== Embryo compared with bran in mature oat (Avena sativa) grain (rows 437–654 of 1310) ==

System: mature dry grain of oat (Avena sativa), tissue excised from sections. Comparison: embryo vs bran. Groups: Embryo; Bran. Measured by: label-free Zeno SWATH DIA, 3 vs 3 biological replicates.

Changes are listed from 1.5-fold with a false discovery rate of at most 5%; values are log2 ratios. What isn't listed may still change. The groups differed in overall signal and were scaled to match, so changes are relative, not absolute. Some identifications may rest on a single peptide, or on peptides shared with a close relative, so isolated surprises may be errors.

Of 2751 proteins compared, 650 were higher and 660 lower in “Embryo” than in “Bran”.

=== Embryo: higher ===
COQ5 (2-methoxy-6-polyprenyl-1,4-benzoquinol methylase, mitochondrial) from Oryza sativa: +1.3, 3/3 agree, q=0.04; Os09g0520700 (DEAD-box ATP-dependent RNA helicase 7) from Oryza sativa: +1.3, 3/3 agree, q=0.0002; NUP54 (Nuclear pore complex protein NUP54) from Arabidopsis thaliana: +1.3, 3/3 agree, q=0.02; HSP17.9A (17.9 kDa class I heat shock protein) from Oryza sativa: +1.3, 3/3 agree, q=0.0002; tmem147 (BOS complex subunit TMEM147) from Xenopus laevis: +1.3, 3/3 agree, q=0.003; PFK3 (ATP-dependent 6-phosphofructokinase 3) from Arabidopsis thaliana: +1.3, 3/3 agree, q=0.02; At3g05520 (F-actin-capping protein subunit alpha) from Arabidopsis thaliana: +1.3, 3/3 agree, q=0.002; TIL (Temperature-induced lipocalin-1) from Arabidopsis thaliana: +1.3, 3/3 agree, q=0.0002; YMF19 (Putative ATP synthase protein YMF19) from Triticum aestivum: +1.3, 3/3 agree, q=0.001; PDS5 (Sister chromatid cohesion protein PDS5) from Saccharomyces cerevisiae: +1.3, 3/3 agree, q=0.0004; BOP1 (Ribosome biogenesis protein BOP1 homolog) from Oryza sativa: +1.3, 3/3 agree, q=0.009; GSTU1 (Probable glutathione S-transferase GSTU1) from Oryza sativa: +1.3, 3/3 agree, q=0.0003; At2g27730 (Uncharacterized protein At2g27730, mitochondrial) from Arabidopsis thaliana: +1.3, 3/3 agree, q=0.0002; GST1 (Glutathione S-transferase 1) from Zea mays: +1.3, 3/3 agree, q=0.0003; NSN1 (Guanine nucleotide-binding protein-like NSN1) from Arabidopsis thaliana: +1.3, 3/3 agree, q=0.0009; NOP2A (25S rRNA (cytosine-C(5))-methyltransferase NOP2A) from Arabidopsis thaliana: +1.3, 3/3 agree, q=0.002; EPSIN1 (Clathrin interactor EPSIN 1) from Arabidopsis thaliana: +1.3, 3/3 agree, q=0.03; Os07g0301200 (DEAD-box ATP-dependent RNA helicase 5) from Oryza sativa: +1.3, 3/3 agree, q=0.003; MIFH (Macrophage migration inhibitory factor homolog) from Trichuris trichiura: +1.2, 3/3 agree, q=0.004; Os01g0290100 (Putative L-cysteine desulfhydrase 1) from Oryza sativa: +1.2, 3/3 agree, q=0.002; DHN1 (Dehydrin DHN1) from Zea mays: +1.2, 3/3 agree, q=0.0009; At5g47890 (NADH dehydrogenase [ubiquinone] 1 alpha subcomplex subunit 2) from Arabidopsis thaliana: +1.2, 3/3 agree, q=0.01; dnaJ (Chaperone protein DnaJ) from Maricaulis maris: +1.2, 3/3 agree, q=0.02; CLPB3 (Chaperone protein ClpB3, mitochondrial) from Oryza sativa: +1.2, 3/3 agree, q=0.0001; mis3 (KRR1 small subunit processome component homolog) from Schizosaccharomyces pombe: +1.2, 3/3 agree, q=0.02.
PCM (Protein-L-isoaspartate O-methyltransferase) from Triticum aestivum: +1.2, 3/3 agree, q=0.0008; SPT16 (FACT complex subunit SPT16) from Oryza sativa: +1.2, 3/3 agree, q=0.0003; SH3P3 (SH3 domain-containing protein 3) from Arabidopsis thaliana: +1.2, 3/3 agree, q=0.009; GFA2 (Chaperone protein dnaJ GFA2, mitochondrial) from Arabidopsis thaliana: +1.2, 3/3 agree, q=0.003; NFYB4 (Nuclear transcription factor Y subunit B-4) from Oryza sativa: +1.2, 3/3 agree, q=0.002; LEA14-A (Late embryogenesis abundant protein Lea14-A) from Gossypium hirsutum: +1.2, 3/3 agree, q=0.0004; NRPB4 (DNA-directed RNA polymerase II subunit 4) from Arabidopsis thaliana: +1.2, 3/3 agree, q=0.03; TUBB1 (Tubulin beta-1 chain) from Triticum aestivum: +1.2, 3/3 agree, q=0.001; FRO1 (NADH dehydrogenase [ubiquinone] iron-sulfur protein 4, mitochondrial) from Arabidopsis thaliana: +1.2, 3/3 agree, q=0.0007; HSA32 (Protein HEAT-STRESS-ASSOCIATED 32) from Arabidopsis thaliana: +1.2, 3/3 agree, q=0.0002; GSTF1 (Probable glutathione S-transferase GSTF1) from Oryza sativa: +1.2, 3/3 agree, q=0.002; AVESA.00001b.r3.5Ag0001692 (uncharacterized): +1.2, 3/3 agree, q=0.0003; OBAP1A (Oil body-associated protein 1A) from Zea mays: +1.2, 3/3 agree, q=0.0008; FCA (Flowering time control protein FCA) from Oryza sativa: +1.2, 3/3 agree, q=0.0005; ARP7 (Actin-related protein 7) from Oryza sativa: +1.2, 3/3 agree, q=0.003; HP30-2 (Chloroplastic import inner membrane translocase subunit HP30-2) from Arabidopsis thaliana: +1.2, 3/3 agree, q=0.001; nifk (MKI67 FHA domain-interacting nucleolar phosphoprotein) from Danio rerio: +1.2, 3/3 agree, q=0.01; yjbQ (UPF0047 protein YjbQ) from Escherichia coli: +1.2, 3/3 agree, q=0.0007; VDAC2 (Mitochondrial outer membrane protein porin 2) from Oryza sativa: +1.2, 3/3 agree, q=0.0002; At1g67325 (RanBP2-type zinc finger protein At1g67325) from Arabidopsis thaliana: +1.2, 3/3 agree, q=0.01; PABN3 (Polyadenylate-binding protein 3) from Arabidopsis thaliana: +1.2, 3/3 agree, q=0.001; Gbp4 (Guanylate-binding protein 4) from Mus musculus: +1.2, 3/3 agree, q=0.0003; PRP8A (Pre-mRNA-processing-splicing factor 8A) from Arabidopsis thaliana: +1.2, 3/3 agree, q=0.0002; Bug22 (Cilia- and flagella-associated protein 20) from Drosophila melanogaster: +1.2, 3/3 agree, q=0.04; GYRA (Probable DNA gyrase subunit A, chloroplastic/mitochondrial) from Oryza sativa: +1.2, 3/3 agree, q=0.009.
At5g11770 (NADH dehydrogenase [ubiquinone] iron-sulfur protein 7, mitochondrial) from Arabidopsis thaliana: +1.2, 3/3 agree, q=0.0003; CYC (Cytochrome c) from Arabidopsis thaliana: +1.2, 3/3 agree, q=0.001; RFC2 (Replication factor C subunit 2) from Oryza sativa: +1.2, 3/3 agree, q=0.0009; FKBP12 (Peptidyl-prolyl cis-trans isomerase FKBP12) from Vicia faba: +1.2, 3/3 agree, q=0.0002; RZ1C (Glycine-rich RNA-binding protein RZ1C) from Arabidopsis thaliana: +1.2, 3/3 agree, q=0.0003; R1 (Alpha-glucan water dikinase, chloroplastic) from Citrus reticulata: +1.2, 3/3 agree, q=0.0003; pol5 (rDNA transcriptional regulator pol5) from Schizosaccharomyces pombe: +1.2, 3/3 agree, q=0.0002; PRP19 (Pre-mRNA-processing factor 19) from Oryza sativa: +1.2, 3/3 agree, q=0.0003; DWF5 (7-dehydrocholesterol reductase) from Arabidopsis thaliana: +1.2, 3/3 agree, q=0.006; NUA (Nuclear-pore anchor) from Arabidopsis thaliana: +1.2, 3/3 agree, q=0.001; PP2A4 (Serine/threonine-protein phosphatase PP2A-4 catalytic subunit) from Oryza sativa: +1.2, 3/3 agree, q=0.01; At3g49725 (GTP-binding protein At3g49725, chloroplastic) from Arabidopsis thaliana: +1.2, 3/3 agree, q=0.04; DXO1 (NAD-capped RNA hydrolase DXO1) from Arabidopsis thaliana: +1.2, 3/3 agree, q=0.03; TUBB4 (Tubulin beta-4 chain) from Eleusine indica: +1.2, 3/3 agree, q=0.004; AVESA.00001b.r3.2Dg0003566 (uncharacterized): +1.2, 3/3 agree, q=0.009; MFT2 (Protein MOTHER of FT and TFL1 homolog 2) from Oryza sativa: +1.2, 3/3 agree, q=0.005; At3g18410 (NADH dehydrogenase [ubiquinone] 1 beta subcomplex subunit 10-B) from Arabidopsis thaliana: +1.2, 3/3 agree, q=0.02; NUP50B (Nuclear pore complex protein NUP50B) from Arabidopsis thaliana: +1.2, 3/3 agree, q=0.0001; RNU1 (U1 small nuclear ribonucleoprotein 70 kDa) from Arabidopsis thaliana: +1.2, 3/3 agree, q=0.006; SUMO1 (Small ubiquitin-related modifier 1) from Oryza sativa: +1.2, 3/3 agree, q=0.0002; UBA2C (UBP1-associated protein 2C) from Arabidopsis thaliana: +1.2, 3/3 agree, q=0.0001; 2-ODD (Deoxypodophyllotoxin synthase) from Sinopodophyllum hexandrum: +1.2, 3/3 agree, q=0.04; ABCC2 (ABC transporter C family member 2) from Arabidopsis thaliana: +1.2, 3/3 agree, q=0.0002; LYP6 (LysM domain-containing GPI-anchored protein LYP6) from Oryza sativa: +1.2, 3/3 agree, q=0.03; RAC6 (Rac-like GTP-binding protein 6) from Oryza sativa: +1.2, 3/3 agree, q=0.02.
At2g33220 (NADH dehydrogenase [ubiquinone] 1 alpha subcomplex subunit 13-B) from Arabidopsis thaliana: +1.2, 3/3 agree, q=0.001; SDH4 (Succinate dehydrogenase subunit 4, mitochondrial) from Oryza sativa: +1.2, 3/3 agree, q=0.02; APUM1 (Pumilio homolog 1) from Arabidopsis thaliana: +1.2, 3/3 agree, q=0.0006; RAB28 (Late embryogenesis abundant protein 31) from Arabidopsis thaliana: +1.2, 3/3 agree, q=0.0003; ALY1 (THO complex subunit 4A) from Arabidopsis thaliana: +1.1, 3/3 agree, q=0.002; polr1c (DNA-directed RNA polymerases I and III subunit rpac1) from Dictyostelium discoideum: +1.1, 3/3 agree, q=0.01; CML16 (Probable calcium-binding protein CML16) from Oryza sativa: +1.1, 3/3 agree, q=0.0003; At2g46140 (Desiccation-related protein At2g46140) from Arabidopsis thaliana: +1.1, 3/3 agree, q=0.008; AVESA.00001b.r3.2Dg0001037 (uncharacterized): +1.1, 3/3 agree, q=0.0004; AIP2 (DEAD-box ATP-dependent RNA helicase 15) from Oryza sativa: +1.1, 3/3 agree, q=0.0001; At5g10800 (Protein RRC1-like) from Arabidopsis thaliana: +1.1, 3/3 agree, q=0.02; KELP (RNA polymerase II transcriptional coactivator KELP) from Arabidopsis thaliana: +1.1, 3/3 agree, q=0.001; PAP20 (Probable purple acid phosphatase 20) from Arabidopsis thaliana: +1.1, 3/3 agree, q=0.01; LSG1-2 (GTPase LSG1-2) from Arabidopsis thaliana: +1.1, 3/3 agree, q=0.007; SD16 (Receptor-like serine/threonine-protein kinase SD1-6) from Arabidopsis thaliana: +1.1, 3/3 agree, q=0.0001; NAA10 (N-terminal acetyltransferase A complex catalytic subunit NAA10) from Arabidopsis thaliana: +1.1, 3/3 agree, q=0.002; PRMT1 (Protein arginine N-methyltransferase 1) from Oryza sativa: +1.1, 3/3 agree, q=0.02; TFCA (Tubulin-folding cofactor A) from Arabidopsis thaliana: +1.1, 3/3 agree, q=0.0003; AVESA.00001b.r3.6Ag0003305 (uncharacterized): +1.1, 3/3 agree, q=0.006; TOM40-1 (Mitochondrial import receptor subunit TOM40-1) from Arabidopsis thaliana: +1.1, 3/3 agree, q=0.003; At2g01630 (Glucan endo-1,3-beta-glucosidase 3) from Arabidopsis thaliana: +1.1, 3/3 agree, q=0.0006; PGKH (Phosphoglycerate kinase, chloroplastic) from Triticum aestivum: +1.1, 3/3 agree, q=0.0007; NOP5-2 (Probable nucleolar protein 5-2) from Arabidopsis thaliana: +1.1, 3/3 agree, q=0.002; At3g49020 (FBD-associated F-box protein At3g49020) from Arabidopsis thaliana: +1.1, 3/3 agree, q=0.0002; HSP7M (Heat shock 70 kDa protein, mitochondrial) from Phaseolus vulgaris: +1.1, 3/3 agree, q=0.0002.
CBF5 (H/ACA ribonucleoprotein complex subunit 4) from Arabidopsis thaliana: +1.1, 3/3 agree, q=0.002; Os03g0298800 (U2 small nuclear ribonucleoprotein B'') from Arabidopsis thaliana: +1.1, 3/3 agree, q=0.0003; Os05g0539400 (Beta-galactosidase 8) from Oryza sativa: +1.1, 3/3 agree, q=0.02; TAF15B (Transcription initiation factor TFIID subunit 15b) from Arabidopsis thaliana: +1.1, 3/3 agree, q=0.0002; AVESA.00001b.r3.2Cg0001692 (uncharacterized): +1.1, 3/3 agree, q=0.0002; AGO4B (Protein argonaute 4B) from Oryza sativa: +1.1, 3/3 agree, q=0.001; NTRB (Thioredoxin reductase NTRB) from Oryza sativa: +1.1, 3/3 agree, q=0.04; AVESA.00001b.r3.6Ag0000504 (uncharacterized): +1.1, 3/3 agree, q=0.0002; THO5B (THO complex subunit 5B) from Arabidopsis thaliana: +1.1, 3/3 agree, q=0.009.

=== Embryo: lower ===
THI1-2 (Thiamine thiazole synthase 2, chloroplastic) from Sorghum bicolor: -1.9, 3/3 agree, q=7e-05; OSK4 (Serine/threonine protein kinase OSK4) from Oryza sativa: -1.9, 3/3 agree, q=0.0007; AVESA.00001b.r3.4Ag0000128 (uncharacterized): -1.9, 3/3 agree, q=0.0002; GLGS (Glucose-1-phosphate adenylyltransferase small subunit, chloroplastic/amyloplastic) from Hordeum vulgare: -1.9, 3/3 agree, q=4e-05; WSSI-2 (Starch synthase 1, chloroplastic/amyloplastic) from Triticum aestivum: -1.9, 3/3 agree, q=3e-05; Os01g0926600 (Probable glucuronosyltransferase Os01g0926600) from Oryza sativa: -1.9, 2/2 agree, q=0.0004; ML2 (Protein MEI2-like 2) from Oryza sativa: -1.9, 3/3 agree, q=0.007; Os07g0147900 (Ferredoxin--NADP reductase, embryo isozyme, chloroplastic) from Oryza sativa: -1.9, 3/3 agree, q=0.0001; AVESA.00001b.r3.4Ag0001140 (uncharacterized): -1.9, 3/3 agree, q=0.002; POLX (Retrovirus-related Pol polyprotein from transposon TNT 1-94) from Nicotiana tabacum: -1.9, 3/3 agree, q=2e-05; TSN1 (Ribonuclease TUDOR 1) from Arabidopsis thaliana: -1.9, 3/3 agree, q=2e-05; Os03g0800700 (Thioredoxin H2-2) from Oryza sativa: -1.9, 3/3 agree, q=4e-05; EXPB7 (Expansin-B7) from Oryza sativa: -1.9, 3/3 agree, q=0.002; CID12 (Polyadenylate-binding protein-interacting protein 12) from Arabidopsis thaliana: -1.9, 3/3 agree, q=0.0002; G6PD2 (Glucose-6-phosphate 1-dehydrogenase 2, chloroplastic) from Arabidopsis thaliana: -1.8, 3/3 agree, q=0.0001; BGLU26 (Beta-glucosidase 26) from Oryza sativa: -1.8, 3/3 agree, q=7e-05; FABZ (3-hydroxyacyl-[acyl-carrier-protein] dehydratase FabZ {ECO:0000255): -1.8, 3/3 agree, q=0.0002; BGLU8 (Beta-glucosidase 8) from Oryza sativa: -1.8, 3/3 agree, q=0.0003; MS (Malate synthase) from Oryza sativa: -1.8, 3/3 agree, q=7e-05; PAL (Phenylalanine ammonia-lyase) from Oryza sativa: -1.8, 3/3 agree, q=0.0003; NHL1 (NDR1/HIN1-like protein 1) from Arabidopsis thaliana: -1.8, 3/3 agree, q=0.001; SSI2 (Stearoyl-[acyl-carrier-protein] 9-desaturase 2, chloroplastic) from Oryza sativa: -1.8, 3/3 agree, q=4e-05; TUBA2 (Tubulin alpha-2 chain) from Eleusine indica: -1.8, 3/3 agree, q=0.0005.
At1g06620 (1-aminocyclopropane-1-carboxylate oxidase homolog 1) from Arabidopsis thaliana: -1.8, 3/3 agree, q=0.002; ISS1 (Aromatic aminotransferase ISS1) from Arabidopsis thaliana: -1.8, 3/3 agree, q=0.002; XK2 (Xylulose kinase 2) from Arabidopsis thaliana: -1.8, 3/3 agree, q=0.0006; BETAA-AD (Beta-adaptin-like protein A) from Arabidopsis thaliana: -1.8, 3/3 agree, q=0.003; MDHG (Malate dehydrogenase, glyoxysomal) from Citrullus lanatus: -1.8, 3/3 agree, q=0.002; endoub (Uridylate-specific endoribonuclease B) from Danio rerio: -1.8, 3/3 agree, q=0.0004; AGL2 (Alpha-glucosidase 2) from Bacillus thermoamyloliquefaciens: -1.8, 3/3 agree, q=2e-05; UAM3 (UDP-arabinopyranose mutase 3) from Oryza sativa: -1.8, 3/3 agree, q=9e-05; SBEI (1,4-alpha-glucan-branching enzyme 1, chloroplastic/amyloplastic) from Pisum sativum: -1.8, 3/3 agree, q=4e-05; AVESA.00001b.r3.1Dg0003513 (uncharacterized): -1.7, 3/3 agree, q=0.002; Os08g0109300 (Probable adenylate kinase 2, chloroplastic) from Oryza sativa: -1.7, 3/3 agree, q=0.005; KAS2 (3-oxoacyl-[acyl-carrier-protein] synthase II, chloroplastic) from Arabidopsis thaliana: -1.7, 3/3 agree, q=0.0003; CBP (Calcium-binding protein CBP) from Oryza sativa: -1.7, 3/3 agree, q=6e-05; NAT2 (Nucleobase-ascorbate transporter 2) from Arabidopsis thaliana: -1.7, 3/3 agree, q=0.003; DAO (2-oxoglutarate-dependent dioxygenase DAO) from Oryza sativa: -1.7, 3/3 agree, q=0.03; FTB (Protein farnesyltransferase subunit beta) from Pisum sativum: -1.7, 3/3 agree, q=0.0008; At3g57050 (Cystathionine beta-lyase, chloroplastic) from Arabidopsis thaliana: -1.7, 3/3 agree, q=9e-05; DRPE (Desiccation-related protein PCC13-62) from Craterostigma plantagineum: -1.7, 3/3 agree, q=9e-05; 5MAT (Malonyl-CoA:anthocyanidin 5-O-glucoside-6''-O-malonyltransferase) from Arabidopsis thaliana: -1.7, 3/3 agree, q=0.0002; PDAT1 (Phospholipid:diacylglycerol acyltransferase 1) from Arabidopsis thaliana: -1.7, 3/3 agree, q=0.02; VTE4 (Probable tocopherol O-methyltransferase, chloroplastic) from Oryza sativa: -1.7, 3/3 agree, q=7e-05; At1g62600 (Flavin-containing monooxygenase FMO GS-OX-like 4) from Arabidopsis thaliana: -1.7, 3/3 agree, q=0.002; trpD (Anthranilate phosphoribosyltransferase) from Thermoanaerobacter pseudethanolicus: -1.7, 3/3 agree, q=0.003.
SKU5 (Monocopper oxidase-like protein SKU5) from Arabidopsis thaliana: -1.7, 3/3 agree, q=0.002; FLA17 (Fasciclin-like arabinogalactan protein 17) from Arabidopsis thaliana: -1.7, 3/3 agree, q=0.03; RAB5A (Ras-related protein Rab5A) from Oryza sativa: -1.7, 3/3 agree, q=9e-05; GGH1 (Gamma-glutamyl hydrolase 1) from Arabidopsis thaliana: -1.7, 2/2 agree, q=0.004; PDLP2 (Plasmodesmata-located protein 2) from Arabidopsis thaliana: -1.7, 3/3 agree, q=0.02; NLP3 (Omega-amidase, chloroplastic) from Arabidopsis thaliana: -1.7, 3/3 agree, q=4e-05; DEX1 (Protein DEFECTIVE IN EXINE FORMATION 1) from Arabidopsis thaliana: -1.7, 3/3 agree, q=0.0002; LAMP1 (Probable glutamate carboxypeptidase LAMP1) from Arabidopsis thaliana: -1.7, 3/3 agree, q=0.0002; CRT1 (Calreticulin-1) from Arabidopsis thaliana: -1.7, 3/3 agree, q=5e-05; Os02g0139700 (Cycloartenol synthase) from Oryza sativa: -1.7, 3/3 agree, q=0.0003; Os01g0624000 (Neutral ceramidase) from Oryza sativa: -1.6, 3/3 agree, q=0.0001; CAHC (Carbonic anhydrase, chloroplastic) from Hordeum vulgare: -1.6, 3/3 agree, q=0.001; IM30: -1.6, 3/3 agree, q=0.0003; PAE5 (Pectin acetylesterase 5) from Arabidopsis thaliana: -1.6, 3/3 agree, q=0.001; LG2 (Transcription factor LG2) from Zea mays: -1.6, 3/3 agree, q=0.003; HEMB (Delta-aminolevulinic acid dehydratase, chloroplastic) from Oryza sativa: -1.6, 3/3 agree, q=0.0001; At3g17800 (UV-B-induced protein At3g17800, chloroplastic) from Arabidopsis thaliana: -1.6, 2/2 agree, q=0.002; At2g26230 (Uricase) from Arabidopsis thaliana: -1.6, 3/3 agree, q=0.002; FQR1 (NAD(P)H dehydrogenase (quinone) FQR1) from Arabidopsis thaliana: -1.6, 3/3 agree, q=0.04; HISN3 (1-(5-phosphoribosyl)-5-[(5-phosphoribosylamino)methylideneamino] imidazole-4-carboxamide isomerase HISN3, chloroplastic) from Arabidopsis thaliana: -1.6, 3/3 agree, q=0.0009; PDIL5-4 (Protein disulfide isomerase-like 5-4) from Oryza sativa: -1.6, 3/3 agree, q=0.0002; AVESA.00001b.r3.2Ag0002618 (uncharacterized): -1.6, 3/3 agree, q=0.001; Os03g0134300 (ATP phosphoribosyltransferase, chloroplastic) from Oryza sativa: -1.6, 3/3 agree, q=0.0002.
CKX1 (Cytokinin dehydrogenase 1) from Oryza sativa: -1.6, 3/3 agree, q=0.004; Npc1 (NPC intracellular cholesterol transporter 1) from Mus musculus: -1.6, 3/3 agree, q=0.03; Os01g0917400 (Zinc finger CCCH domain-containing protein 12) from Oryza sativa: -1.6, 3/3 agree, q=0.0002; OPR1 (12-oxophytodienoate reductase 1) from Oryza sativa: -1.6, 3/3 agree, q=0.002; Os02g0739600 (Pyruvate dehydrogenase E1 component subunit alpha-1, mitochondrial) from Oryza sativa: -1.6, 3/3 agree, q=0.0003; Os09g0277800 (Enoyl-[acyl-carrier-protein] reductase [NADH] 2, chloroplastic) from Oryza sativa: -1.6, 3/3 agree, q=4e-05; AVESA.00001b.r3.7Dg0000566 (uncharacterized): -1.6, 3/3 agree, q=0.001; AVESA.00001b.r3.1Cg0000398 (uncharacterized): -1.6, 3/3 agree, q=0.0003; At1g09580 (Transmembrane emp24 domain-containing protein p24delta3) from Arabidopsis thaliana: -1.6, 3/3 agree, q=0.001; HIRL1 (Hypersensitive-induced response protein-like protein 1) from Oryza sativa: -1.6, 3/3 agree, q=0.002; RABA2A (Ras-related protein RABA2a) from Arabidopsis thaliana: -1.5, 3/3 agree, q=8e-05; tolB (Tol-Pal system protein TolB) from Bdellovibrio bacteriovorus: -1.5, 3/3 agree, q=0.0003; CML21 (Probable calcium-binding protein CML21) from Arabidopsis thaliana: -1.5, 3/3 agree, q=0.004; PUX8 (Plant UBX domain-containing protein 8) from Arabidopsis thaliana: -1.5, 3/3 agree, q=0.0007; LPR2 (Multicopper oxidase LPR1 homolog 2) from Oryza sativa: -1.5, 2/2 agree, q=0.02; ACX1 (Peroxisomal acyl-coenzyme A oxidase 1) from Arabidopsis thaliana: -1.5, 3/3 agree, q=3e-05; PK (Pyridoxal kinase) from Arabidopsis thaliana: -1.5, 3/3 agree, q=0.006; At3g05190 (Branched-chain-amino-acid aminotransferase-like protein 1) from Arabidopsis thaliana: -1.5, 3/3 agree, q=0.0002; Os04g0650000 (Oryzain alpha chain) from Oryza sativa: -1.5, 3/3 agree, q=0.003; RBL15 (Rhomboid-like protein 15) from Arabidopsis thaliana: -1.5, 3/3 agree, q=0.0001; Os02g0778400 (UMP-CMP kinase 4) from Oryza sativa: -1.5, 3/3 agree, q=0.0002; UCC1 (Uclacyanin 1) from Arabidopsis thaliana: -1.5, 3/3 agree, q=0.02; AVESA.00001b.r3.1Cg0000677 (uncharacterized): -1.5, 3/3 agree, q=0.003.
SBP1 (Selenium-binding protein 1) from Arabidopsis thaliana: -1.5, 3/3 agree, q=0.0002; HMT-3 (Homocysteine S-methyltransferase 3) from Zea mays: -1.5, 3/3 agree, q=0.0007; 2ODD11 (2-oxoglutarate-dependent dioxygenase 11) from Oryza sativa: -1.5, 3/3 agree, q=0.001; At1g26690 (Transmembrane emp24 domain-containing protein p24delta9) from Arabidopsis thaliana: -1.5, 3/3 agree, q=0.0003; Smt1-1 (Cycloartenol-C-24-methyltransferase 1) from Oryza sativa: -1.5, 3/3 agree, q=0.01; tpcF (Glutathione S-transferase-like protein tpcF) from Aspergillus fumigatus: -1.5, 3/3 agree, q=0.02; SCPL51 (Serine carboxypeptidase-like 51) from Arabidopsis thaliana: -1.5, 3/3 agree, q=0.0006; TPP2 (Tripeptidyl-peptidase 2) from Oryza sativa: -1.5, 3/3 agree, q=9e-05; CHIT1 (Chitinase 1) from Tulipa saxatilis: -1.5, 3/3 agree, q=0.006; ILL1 (IAA-amino acid hydrolase ILR1-like 1) from Oryza sativa: -1.4, 3/3 agree, q=0.001; GLYR1 (Glyoxylate/succinic semialdehyde reductase 1) from Arabidopsis thaliana: -1.4, 3/3 agree, q=0.0003; ARA1 (L-arabinokinase) from Arabidopsis thaliana: -1.4, 3/3 agree, q=0.01; TMN11 (Transmembrane 9 superfamily member 11) from Arabidopsis thaliana: -1.4, 3/3 agree, q=0.0001; pcp (Pyrrolidone-carboxylate peptidase) from Pyrococcus furiosus: -1.4, 3/3 agree, q=0.01; RGLG2 (E3 ubiquitin-protein ligase RGLG2) from Arabidopsis thaliana: -1.4, 3/3 agree, q=0.0001; At4g34480 (Glucan endo-1,3-beta-glucosidase 7) from Arabidopsis thaliana: -1.4, 3/3 agree, q=0.0001; GSTU17 (Glutathione S-transferase U17) from Arabidopsis thaliana: -1.4, 3/3 agree, q=0.0001.